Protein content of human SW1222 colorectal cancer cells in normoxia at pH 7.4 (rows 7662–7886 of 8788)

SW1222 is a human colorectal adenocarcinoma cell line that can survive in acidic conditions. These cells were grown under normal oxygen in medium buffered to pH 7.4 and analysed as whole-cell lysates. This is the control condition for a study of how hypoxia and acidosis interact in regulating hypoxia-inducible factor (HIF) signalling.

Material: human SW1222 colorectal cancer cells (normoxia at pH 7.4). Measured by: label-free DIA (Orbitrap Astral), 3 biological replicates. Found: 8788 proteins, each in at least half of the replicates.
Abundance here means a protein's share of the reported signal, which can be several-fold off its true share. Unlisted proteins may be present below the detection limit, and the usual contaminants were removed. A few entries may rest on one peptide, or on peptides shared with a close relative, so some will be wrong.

- DISC1, Disrupted in schizophrenia 1 protein: 1.1 ppm
- CCDC117, Coiled-coil domain-containing protein 117: 1.1 ppm
- ASB7, Ankyrin repeat and SOCS box protein 7: 1.1 ppm
- ZNF7, Zinc finger protein 7: 1 ppm
- CDT1, DNA replication factor Cdt1: 1 ppm
- MT1E, Metallothionein-1E: 1 ppm
- PCGF3, Polycomb group RING finger protein 3: 1 ppm, seen in 2 of 3
- WHR1, Winged helix repair factor 1: 1 ppm
- KLF10, Krueppel-like factor 10: 1 ppm
- CDK11A, Cyclin-dependent kinase 11A: 1 ppm, seen in 2 of 3
- ZNF524, Zinc finger protein 524: 1 ppm
- OPTN, Optineurin: 1 ppm
- TEN1, CST complex subunit TEN1: 1 ppm
- SUPT20H, Transcription factor SPT20 homolog: 1 ppm
- ZHX3, Zinc fingers and homeoboxes protein 3: 1 ppm
- ITGB3BP, Centromere protein R: 1 ppm, seen in 2 of 3
- DOCK11, Dedicator of cytokinesis protein 11: 1 ppm, seen in 2 of 3
- BLZF1, Golgin-45: 1 ppm
- LURAP1L, Leucine rich adaptor protein 1-like: 1 ppm
- SESN1, Sestrin-1: 1 ppm, seen in 2 of 3
- ZNF654, Zinc finger protein 654: 1 ppm
- OVOL1, Putative transcription factor Ovo-like 1: 1 ppm
- YJU2B, Probable splicing factor YJU2B: 1 ppm
- WEE1, Wee1-like protein kinase: 1 ppm
- ZNF689, Zinc finger protein 689: 1 ppm
- FRMD4A, FERM domain-containing protein 4A: 1 ppm, seen in 2 of 3
- ZNF608, Zinc finger protein 608: 1 ppm
- ZNF77, Zinc finger protein 77: 1 ppm
- TK2, Thymidine kinase 2, mitochondrial: 1 ppm
- DCAF15, DDB1- and CUL4-associated factor 15: 1 ppm
- STARD13, StAR-related lipid transfer protein 13: 1 ppm
- RPGRIP1L, Protein fantom: 1 ppm
- VIM, Vimentin: 1 ppm, seen in 2 of 3
- FBXW2, F-box/WD repeat-containing protein 2: 1 ppm
- ZNF195, Zinc finger protein 195: 1 ppm
- UNC119, Protein unc-119 homolog A: 1 ppm
- ZNF512B, Zinc finger protein 512B: 1 ppm
- ZNF746, Zinc finger protein 746: 1 ppm
- ELL3, RNA polymerase II elongation factor ELL3: 1 ppm
- TXNRD3, Thioredoxin reductase 3: 1 ppm, seen in 2 of 3
- NFKBIA, NF-kappa-B inhibitor alpha: 1 ppm
- FBXL3, F-box/LRR-repeat protein 3: 1 ppm, seen in 2 of 3
- DEPDC7, DEP domain-containing protein 7: 1 ppm
- CRADD, Death domain-containing protein CRADD: 1 ppm
- CABLES1, CDK5 and ABL1 enzyme substrate 1: 1 ppm
- SMIM12, Small integral membrane protein 12: 1 ppm
- SRSF8, Serine/arginine-rich splicing factor 8: 1 ppm
- CDH3, Cadherin-3: 1 ppm
- GAREM1, GRB2-associated and regulator of MAPK protein 1: 0.99 ppm
- HID1, Protein HID1: 0.99 ppm
- MTMR9, Myotubularin-related protein 9: 0.99 ppm
- ATP9A, Probable phospholipid-transporting ATPase IIA: 0.99 ppm, seen in 2 of 3
- KLHL20, Kelch-like protein 20: 0.99 ppm, seen in 2 of 3
- RHBDD3, Rhomboid domain-containing protein 3: 0.99 ppm
- GAS6, Growth arrest-specific protein 6: 0.99 ppm, seen in 2 of 3
- RASA2, Ras GTPase-activating protein 2: 0.99 ppm
- FBH1, F-box DNA helicase 1: 0.99 ppm
- NAV3, Neuron navigator 3: 0.99 ppm
- MANSC1, MANSC domain-containing protein 1: 0.98 ppm
- CRACR2B, EF-hand calcium-binding domain-containing protein 4A: 0.98 ppm
- PARVG, Gamma-parvin: 0.98 ppm
- ZNF296, Zinc finger protein 296: 0.98 ppm
- LIAS, Lipoyl synthase, mitochondrial: 0.97 ppm
- PROM2, Prominin-2: 0.97 ppm
- CHSY1, Chondroitin sulfate synthase 1: 0.97 ppm
- BRMS1, Breast cancer metastasis-suppressor 1: 0.97 ppm, seen in 2 of 3
- CEP104, Centrosomal protein of 104 kDa: 0.97 ppm
- KITLG, Kit ligand: 0.96 ppm
- BLOC1S4, Biogenesis of lysosome-related organelles complex 1 subunit 4: 0.96 ppm
- TMEM18, Transmembrane protein 18: 0.96 ppm
- CLK4, Dual specificity protein kinase CLK4: 0.96 ppm
- ACSM1, Acyl-coenzyme A synthetase ACSM1, mitochondrial: 0.96 ppm
- VPS13B, Intermembrane lipid transfer protein VPS13B: 0.96 ppm
- SLC35A1, CMP-sialic acid transporter: 0.96 ppm, seen in 2 of 3
- METTL25, Probable methyltransferase-like protein 25: 0.96 ppm
- RETREG1, Reticulophagy regulator 1: 0.96 ppm
- ZC3HAV1L, Zinc finger CCCH-type antiviral protein 1-like: 0.96 ppm
- ZNF576, Zinc finger protein 576: 0.96 ppm
- ANKRD46, Ankyrin repeat domain-containing protein 46: 0.96 ppm
- APBA3, Amyloid-beta A4 precursor protein-binding family A member 3: 0.96 ppm
- EDEM2, ER degradation-enhancing alpha-mannosidase-like protein 2: 0.95 ppm, seen in 2 of 3
- CNST, Consortin: 0.95 ppm, seen in 2 of 3
- ATG13, Autophagy-related protein 13: 0.95 ppm, seen in 2 of 3
- LYSMD3, LysM and putative peptidoglycan-binding domain-containing protein 3: 0.95 ppm
- ERF, ETS domain-containing transcription factor ERF: 0.95 ppm
- NUAK2, NUAK family SNF1-like kinase 2: 0.95 ppm
- HLA-E, HLA class I histocompatibility antigen, alpha chain E: 0.95 ppm
- ZNF704, Zinc finger protein 704: 0.95 ppm
- KIZ, Centrosomal protein kizuna: 0.95 ppm, seen in 2 of 3
- ALKBH6, Probable RNA/DNA demethylase ALKBH6: 0.94 ppm
- METTL21A, Protein N-lysine methyltransferase METTL21A: 0.94 ppm, seen in 2 of 3
- RNF6, E3 ubiquitin-protein ligase RNF6: 0.94 ppm
- BICD1, Protein bicaudal D homolog 1: 0.94 ppm
- PTPRD, Receptor-type tyrosine-protein phosphatase delta: 0.94 ppm
- HMBOX1, Homeobox-containing protein 1: 0.94 ppm
- MPDU1, Mannose-P-dolichol utilization defect 1 protein: 0.94 ppm, seen in 2 of 3
- PIGW, Glucosaminyl-phosphatidylinositol-acyltransferase PIGW: 0.94 ppm, seen in 2 of 3
- CCNC, Cyclin-C: 0.94 ppm, seen in 2 of 3
- YIPF1, Protein YIPF1: 0.93 ppm
- SLC5A3, Sodium/myo-inositol cotransporter: 0.93 ppm, seen in 2 of 3
- TRDMT1, tRNA (cytosine(38)-C(5))-methyltransferase: 0.93 ppm, seen in 2 of 3
- ZNF398, Zinc finger protein 398: 0.93 ppm
- VPS72, Vacuolar protein sorting-associated protein 72 homolog: 0.93 ppm
- APH1A, Gamma-secretase subunit APH-1A: 0.93 ppm, seen in 2 of 3
- SKIL, Ski-like protein: 0.92 ppm
- ULK1, Serine/threonine-protein kinase ULK1: 0.92 ppm
- NCOA7, Nuclear receptor coactivator 7: 0.92 ppm
- HERPUD1, Homocysteine-responsive endoplasmic reticulum-resident ubiquitin-like domain member 1 protein: 0.92 ppm
- C1orf226, Uncharacterized protein C1orf226: 0.92 ppm, seen in 2 of 3
- SSH2, Protein phosphatase Slingshot homolog 2: 0.91 ppm
- ZNF221, Zinc finger protein 221: 0.91 ppm
- INSIG1, Insulin-induced gene 1 protein: 0.91 ppm
- ZNF611, Zinc finger protein 611: 0.91 ppm
- NPDC1, Neural proliferation differentiation and control protein 1: 0.91 ppm
- RESF1, Retroelement silencing factor 1: 0.91 ppm
- AMN1, Protein AMN1 homolog: 0.91 ppm
- ESAM, Endothelial cell-selective adhesion molecule: 0.91 ppm, seen in 2 of 3
- UBXN8, UBX domain-containing protein 8: 0.9 ppm
- ASTE1, Single-strand DNA endonuclease ASTE1: 0.9 ppm
- IFT56, Intraflagellar transport protein 56: 0.9 ppm
- ZC3H12A, Endoribonuclease ZC3H12A: 0.9 ppm
- HERC3, Probable E3 ubiquitin-protein ligase HERC3: 0.9 ppm
- AIFM3, Apoptosis-inducing factor 3: 0.9 ppm
- UBOX5, RING finger protein 37: 0.9 ppm
- CADM4, Cell adhesion molecule 4: 0.89 ppm, seen in 2 of 3
- ZNF12, Zinc finger protein 12: 0.89 ppm
- ZFYVE1, Zinc finger FYVE domain-containing protein 1: 0.89 ppm
- PRNP, Major prion protein: 0.89 ppm
- PABIR2, PABIR family member 2: 0.89 ppm, seen in 2 of 3
- ASIC1, Acid-sensing ion channel 1: 0.89 ppm, seen in 2 of 3
- GANC, Neutral alpha-glucosidase C: 0.89 ppm, seen in 2 of 3
- LZTR1, Leucine-zipper-like transcriptional regulator 1: 0.89 ppm
- PIK3CA, Phosphatidylinositol 4,5-bisphosphate 3-kinase catalytic subunit alpha isoform: 0.89 ppm
- PIGA, Phosphatidylinositol N-acetylglucosaminyltransferase subunit A: 0.89 ppm
- NECTIN3, Nectin-3: 0.89 ppm
- KLHL9, Kelch-like protein 9: 0.89 ppm
- LGR4, Leucine-rich repeat-containing G-protein coupled receptor 4: 0.89 ppm
- SLC8B1, Mitochondrial sodium/calcium exchanger protein: 0.89 ppm, seen in 2 of 3
- RAB30, Ras-related protein Rab-30: 0.89 ppm
- DPY19L4, Probable C-mannosyltransferase DPY19L4: 0.89 ppm
- KIAA0586, Protein TALPID3: 0.89 ppm
- RIC8B, Chaperone Ric-8B: 0.89 ppm
- ZNF480, Zinc finger protein 480: 0.89 ppm
- STARD4, StAR-related lipid transfer protein 4: 0.88 ppm, seen in 2 of 3
- POLM, DNA-directed DNA/RNA polymerase mu: 0.88 ppm
- CEP120, Centrosomal protein of 120 kDa: 0.88 ppm
- STXBP1, Syntaxin-binding protein 1: 0.88 ppm
- CRACDL, CRACD-like protein: 0.88 ppm
- TBC1D7, TBC1 domain family member 7: 0.88 ppm, seen in 2 of 3
- B3GALNT2, UDP-GalNAc:beta-1,3-N-acetylgalactosaminyltransferase 2: 0.88 ppm
- CAVIN2, Caveolae-associated protein 2: 0.88 ppm, seen in 2 of 3
- TTC21B, Tetratricopeptide repeat protein 21B: 0.88 ppm
- CDC25B, M-phase inducer phosphatase 2: 0.88 ppm
- ENOX2, Ecto-NOX disulfide-thiol exchanger 2: 0.87 ppm, seen in 2 of 3
- MIER3, Mesoderm induction early response protein 3: 0.87 ppm, seen in 2 of 3
- TNFRSF21, Tumor necrosis factor receptor superfamily member 21: 0.87 ppm
- MOSPD1, Motile sperm domain-containing protein 1: 0.87 ppm
- HEATR6, HEAT repeat-containing protein 6: 0.87 ppm
- NRIP1, Nuclear receptor-interacting protein 1: 0.87 ppm
- ATP13A2, Polyamine-transporting ATPase 13A2: 0.87 ppm, seen in 2 of 3
- TOPORS, E3 ubiquitin-protein ligase Topors: 0.86 ppm
- MYO9A, Unconventional myosin-IXa: 0.86 ppm
- MRNIP, MRN complex-interacting protein: 0.86 ppm, seen in 2 of 3
- B4GAT1, Beta-1,4-glucuronyltransferase 1: 0.86 ppm
- ZNF219, Zinc finger protein 219: 0.85 ppm
- PANK2, Pantothenate kinase 2, mitochondrial: 0.85 ppm
- FOXA2, Hepatocyte nuclear factor 3-beta: 0.85 ppm
- SMUG1, Single-strand selective monofunctional uracil DNA glycosylase: 0.85 ppm, seen in 2 of 3
- TBRG1, Transforming growth factor beta regulator 1: 0.85 ppm, seen in 2 of 3
- MAML2, Mastermind-like protein 2: 0.85 ppm
- KLK11, Kallikrein-11: 0.85 ppm
- EDEM1, ER degradation-enhancing alpha-mannosidase-like protein 1: 0.85 ppm
- METTL8, tRNA N(3)-cytidine methyltransferase METTL8, mitochondrial: 0.85 ppm
- B4GALT7, Beta-1,4-galactosyltransferase 7: 0.84 ppm
- GALC, Galactocerebrosidase: 0.84 ppm, seen in 2 of 3
- NETO2, Neuropilin and tolloid-like protein 2: 0.84 ppm, seen in 2 of 3
- PLA2G4F, Cytosolic phospholipase A2 zeta: 0.84 ppm
- CYP3A5, Cytochrome P450 3A5: 0.83 ppm
- ZNF502, Zinc finger protein 502: 0.83 ppm, seen in 2 of 3
- VLDLR, Very low-density lipoprotein receptor: 0.83 ppm, seen in 2 of 3
- ALDH3B1, Aldehyde dehydrogenase family 3 member B1: 0.83 ppm
- ZNF777, Zinc finger protein 777: 0.83 ppm, seen in 2 of 3
- PCMTD2, Protein-L-isoaspartate O-methyltransferase domain-containing protein 2: 0.83 ppm
- MSLN, Mesothelin: 0.83 ppm
- PAAT, ATPase PAAT: 0.83 ppm, seen in 2 of 3
- LDLRAP1, Low density lipoprotein receptor adapter protein 1: 0.83 ppm
- SREK1IP1, Protein SREK1IP1: 0.82 ppm
- PLXNA3, Plexin-A3: 0.82 ppm
- FGFR4, Fibroblast growth factor receptor 4: 0.82 ppm
- CARD11, Caspase recruitment domain-containing protein 11: 0.82 ppm
- AMD1, S-adenosylmethionine decarboxylase proenzyme: 0.82 ppm
- FAM83E, Protein FAM83E: 0.82 ppm
- PEG10, Retrotransposon-derived protein PEG10: 0.82 ppm
- ZSCAN31, Zinc finger and SCAN domain-containing protein 31: 0.82 ppm
- CTC1, CST complex subunit CTC1: 0.82 ppm
- CAMSAP2, Calmodulin-regulated spectrin-associated protein 2: 0.82 ppm
- CCDC9B, Coiled-coil domain-containing protein 9B: 0.82 ppm
- MATN2, Matrilin-2: 0.81 ppm
- LDAF1, Lipid droplet assembly factor 1: 0.81 ppm
- GLOD5, Glyoxalase domain-containing protein 5: 0.81 ppm
- IFT70A, Intraflagellar transport protein 70A: 0.81 ppm
- NDUFV3, NADH dehydrogenase [ubiquinone] flavoprotein 3, mitochondrial: 0.81 ppm, seen in 2 of 3
- AMOTL2, Angiomotin-like protein 2: 0.8 ppm
- LRP10, Low-density lipoprotein receptor-related protein 10: 0.8 ppm
- GSDMB, Gasdermin-B: 0.8 ppm
- KIAA0753, Protein moonraker: 0.8 ppm, seen in 2 of 3
- VWF, von Willebrand factor: 0.8 ppm
- FAM43A, Protein FAM43A: 0.8 ppm
- KBTBD8, Kelch repeat and BTB domain-containing protein 8: 0.79 ppm
- TMCC3, Transmembrane and coiled-coil domain protein 3: 0.79 ppm, seen in 2 of 3
- STARD3, StAR-related lipid transfer protein 3: 0.79 ppm
- AUNIP, Aurora kinase A- and ninein-interacting protein: 0.79 ppm
- SMIM20, Small integral membrane protein 20: 0.79 ppm
- ACTMAP, Actin maturation protease: 0.79 ppm
- RILP, Rab-interacting lysosomal protein: 0.79 ppm
- RGS12, Regulator of G-protein signaling 12: 0.79 ppm
- FAM219A, Protein FAM219A: 0.79 ppm, seen in 2 of 3
- EEF1AKMT1, EEF1A lysine methyltransferase 1: 0.79 ppm
- ZNF436, Zinc finger protein 436: 0.78 ppm
- CLEC16A, Protein CLEC16A: 0.78 ppm, seen in 2 of 3
- ELFN1, Protein ELFN1: 0.78 ppm, seen in 2 of 3
- TAF1A, TATA box-binding protein-associated factor RNA polymerase I subunit A: 0.78 ppm
- FAM110A, Protein FAM110A: 0.78 ppm
- KIFC3, Kinesin-like protein KIFC3: 0.78 ppm
- CCSAP, Centriole, cilia and spindle-associated protein: 0.78 ppm